CES2 – Cocaine esterase, Homo sapiens (entries 1 to 157 of 314)

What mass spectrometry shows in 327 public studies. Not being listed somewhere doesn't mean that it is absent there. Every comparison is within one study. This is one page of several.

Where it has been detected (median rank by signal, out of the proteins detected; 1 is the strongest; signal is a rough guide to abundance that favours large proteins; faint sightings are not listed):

intestinal organoid monolayers (Homo sapiens with microbial community)  #36 of 6300 (1 study)
jejunal enterocytes  #50 of 6200 (1 study)
jejunal mucosa  #87 of 6400 (1 study)
C3A cells  #78 of 3400 (1 study)
ileum  #94 of 3500 (1 study)
ileal surface epithelium  #58 of 1100 (1 study)
intestine  #92 of 2400 (2 studies, 39 to 140)
intestinal epithelial cell monolayers  #170 of 5500 (1 study)
duodenum  #96 of 1300 (2 studies, 83 to 110)
primary hepatocytes  #210 of 4900 (3 studies, 95 to 280)
liver  #220 of 4700 (21 studies, middle half 200 to 340)
small intestine epithelium  #100 of 890 (1 study)
hepatocytes  #220 of 3500 (7 studies, 180 to 480)
hepatocyte spheroids  #230 of 3200 (3 studies, 180 to 240)
enteroids  #350 of 6300 (1 study)
terminal ileum  #180 of 1500 (1 study)
SW1463 cells  #450 of 8600 (1 study)
liver spheroids  #300 of 3700 (2 studies, 290 to 320)
colon mucosa  #330 of 3700 (4 studies, 170 to 380)
NUGC-4 cells  #280 of 2300 (1 study)
rectal cancer  #380 of 4000 (1 study)
patient-derived tumoroids  #520 of 6600 (1 study)
HepaRG cells  #300 of 2200 (3 studies, 110 to 420)
jejunal enteroids  #560 of 6700 (1 study)
esophagus  #430 of 3400 (5 studies, 310 to 1600)
saliva  #200 of 750 (12 studies, middle half 160 to 280)
kidney tubulointerstitium  #640 of 6800 (1 study)
kidney cortex  #550 of 4600 (2 studies, 520 to 590)
metastatic pancreatic ductal adenocarcinoma tumor  #730 of 7000 (1 study)
esophageal epithelium  #450 of 2500 (1 study)
HepG2 cells  #740 of 6400 (18 studies, middle half 490 to 1300)
skin organoid epidermis  #800 of 7100 (1 study)
left ventricle  #680 of 5000 (5 studies, 300 to 980)
colon  #650 of 4300 (8 studies, middle half 520 to 880)
left ventricle myocardium  #520 of 2700 (2 studies, 470 to 560)
kidney  #540 of 3000 (9 studies, middle half 370 to 620)
sputum  #440 of 1800 (3 studies, 320 to 570)
A-498 cells  #900 of 7400 (1 study)
colon goblet cells  #910 of 6800 (1 study)
heart left ventricle  #620 of 3100 (5 studies, 510 to 1500)
organotypic epidermis  #930 of 6700 (1 study)
bronchial epithelial cells (Homo sapiens with Severe acute respiratory syndrome-related coronavirus)  #850 of 5400 (1 study)
ascending colon  #560 of 2300 (1 study)
right ventricle myocardium  #610 of 2600 (1 study)
bile duct  #880 of 4600 (1 study)
interventricular septum  #960 of 5400 (1 study)
HepAD38 cells  #880 of 4400 (1 study)
SKOV3-IP1 cells  #1100 of 6300 (1 study)
N/TERT-1 keratinocytes  #1100 of 6900 (1 study)
epidermis of skin equivalent  #830 of 3700 (1 study)
podocytes  #680 of 2400 (1 study)
SK-OV-3 cells  #940 of 4400 (4 studies, 820 to 1800)
subcutaneous adipose tissue  #990 of 4800 (2 studies, 960 to 1000)
bronchial epithelial cells (Homo sapiens with Severe acute respiratory syndrome coronavirus 2)  #1100 of 5400 (1 study)
heart  #950 of 4200 (3 studies, 760 to 1600)
Huh1 cells  #1200 of 5900 (2 studies, 990 to 1300)
adipocytes  #940 of 3700 (2 studies, 660 to 1200)
saliva (microbial community with Homo sapiens)  #520 of 1100 (1 study)
granulosa cells  #1000 of 4000 (4 studies, 830 to 1200)
Hs 766T cells  #890 of 2700 (1 study)
colorectal tumor  #1100 of 4000 (5 studies, 750 to 1300)
skin tumor  #1400 of 6500 (1 study)
keratinocytes  #1200 of 4400 (2 studies, 940 to 1400)
occipital artery  #1200 of 4200 (1 study)
skeletal muscle fibers  #840 of 2200 (5 studies, 750 to 1300)
VL-17A cells  #1400 of 6100 (1 study)
colorectal adenoma  #1300 of 5200 (2 studies, 1100 to 1600)
thoracic aorta  #1600 of 6800 (1 study)
kidney tubules  #1300 of 5000 (1 study)
soleus muscle  #1300 of 4700 (2 studies, 720 to 1900)
left atrium  #1500 of 5300 (1 study)
cultured adipocytes  #1600 of 6000 (1 study)
upper respiratory tract swabs (Homo sapiens with Severe acute respiratory syndrome coronavirus 2)  #760 of 1200 (1 study)
bronchial epithelial cells  #1500 of 4600 (2 studies, 620 to 2400)
NUGC cells  #1100 of 2200 (1 study)
skeletal muscle  #1200 of 2700 (11 studies, middle half 1000 to 1400)
AsPC-1 cells  #1700 of 5300 (2 studies)
adrenal gland  #1900 of 6300 (3 studies, 1800 to 2200)
epidermal keratinocytes  #820 of 1200 (1 study)
proximal colon  #930 of 1600 (1 study)
muscle-tendon tissue  #1300 of 3000 (1 study)
visceral adipose tissue  #1200 of 2500 (1 study)
type 1 skeletal muscle fibers  #1100 of 1900 (1 study)
right atrium  #1800 of 5200 (2 studies)
nasal epithelium ALI culture (Homo sapiens with Severe acute respiratory syndrome coronavirus 2)  #1700 of 4300 (1 study)
nasal epithelium ALI culture  #1700 of 4300 (1 study)
BJ fibroblasts  #1300 of 2500 (1 study)
epidermis  #1200 of 2100 (2 studies, 850 to 1500)
mammary epithelial and breast cancer cell lines  #1700 of 4300 (1 study)
gastric cancer cell lines  #2300 of 7500 (1 study)
brown adipocytes  #1500 of 3100 (1 study)
urothelial tumor cells  #1700 of 3700 (1 study)
MCF10A cells  #2200 of 6000 (6 studies, 870 to 5300)
HBEC3-KT cells  #2000 of 4600 (1 study)
choroid plexus organoids  #2300 of 6300 (1 study)
myocardium  #1500 of 2800 (1 study)
pancreatic ductal adenocarcinoma xenograft (Homo sapiens with Mus musculus)  #1600 of 2800 (1 study)
DKFZ-BT66 cells  #2200 of 5700 (1 study)
colon organoids  #1700 of 3300 (3 studies, 82 to 4900)
hepatic stellate cells  #2400 of 6400 (1 study)
valve interstitial cells  #2600 of 7600 (1 study)
limbal epithelial stem cells  #2000 of 4100 (1 study)
pancreatic cancer cell lines  #1800 of 3500 (1 study)
pancreatic islets  #2200 of 4700 (1 study)
temporal artery  #2200 of 4200 (1 study)
head and neck squamous cell carcinoma tumor  #3200 of 9200 (1 study)
colorectal cancer organoids  #2100 of 3700 (2 studies, 250 to 3900)
BT-20 cells  #3200 of 8100 (1 study)
QH cells  #2100 of 3500 (1 study)
HaCaT cells  #3400 of 8400 (3 studies, 2100 to 6500)
breast  #3100 of 7300 (1 study)
kidney tubular epithelial cells  #3600 of 9200 (1 study)
ARPE-19 cells  #3400 of 8300 (1 study)
LS180 cells  #4000 of 11000 (1 study)
mesenchymal stem cells  #3200 of 6800 (1 study)
pancreatic stroma  #2800 of 5300 (1 study)
skin  #2500 of 4300 (2 studies, 2100 to 2900)
skin fibroblasts  #3100 of 5800 (2 studies, 1500 to 4700)
astrocytes (Homo sapiens with Severe acute respiratory syndrome coronavirus 2)  #3100 of 5600 (1 study)
transplanted colon organoids  #2900 of 4700 (1 study)
oral squamous cell carcinoma  #2900 of 4600 (1 study)
proximal tubular epithelial cells  #3400 of 6400 (1 study)
pancreatic duct-like organoids  #2700 of 3900 (1 study)
astrocytes  #3200 of 5600 (1 study)
N/TERT keratinocytes  #3000 of 4700 (1 study)
astrocytes (Homo sapiens with Human immunodeficiency virus 1 with Severe acute respiratory syndrome coronavirus 2)  #3300 of 5600 (1 study)
dermal fibroblasts  #3800 of 7200 (2 studies, 3600 to 4100)
cortical organoids  #3200 of 4900 (1 study)
cardiac endothelial cells  #4200 of 8400 (1 study)
iPSC-derived dopaminergic neurons  #4300 of 8800 (1 study)
exocrine pancreas parenchyma  #3600 of 5900 (1 study)
DKFZ-BT40 cells  #3500 of 5600 (1 study)
iPSC-derived astrocytes  #3900 of 6900 (3 studies, 3800 to 4100)
mammary xenograft tumor (Homo sapiens with Mus musculus)  #4300 of 8100 (1 study)
iPSC-derived macrophages  #4700 of 9100 (1 study)
endothelial colony forming cells  #4500 of 8300 (1 study)
melanoma cells  #4300 of 7400 (1 study)
urothelial cells (Homo sapiens with BK polyomavirus)  #4300 of 7500 (1 study)
pancreas  #4000 of 6300 (2 studies, 3600 to 4400)
HMC3 cells  #4500 of 8100 (2 studies, 3700 to 5200)
blood outgrowth endothelial cells  #4600 of 8300 (1 study)
urothelial cells  #4400 of 7500 (1 study)
cerebral organoids  #4200 of 6900 (2 studies, 4100 to 4400)
synovial fibroblasts  #3900 of 6000 (1 study)
midbrain organoids  #4000 of 6300 (1 study)
bone marrow mesenchymal stromal cells  #3900 of 5800 (1 study)
BT-474 cells  #4500 of 7700 (2 studies, 2800 to 6200)
MIA PaCa-2 cells  #4600 of 7800 (2 studies, 4200 to 4900)
HEK293T cells  #4400 of 7000 (2 studies, 3400 to 5400)
synovial membrane  #4400 of 7000 (1 study)
OPM-2 cells  #4800 of 8100 (1 study)
VCaP cells  #4500 of 7100 (1 study)
kidney endothelial cells  #5000 of 8500 (1 study)
iPSC-derived neural cells  #4900 of 8300 (1 study)
lung endothelial cells  #5100 of 8500 (1 study)
mesangial cells  #4600 of 6800 (1 study)
prostate cancer organoids  #4700 of 7100 (1 study)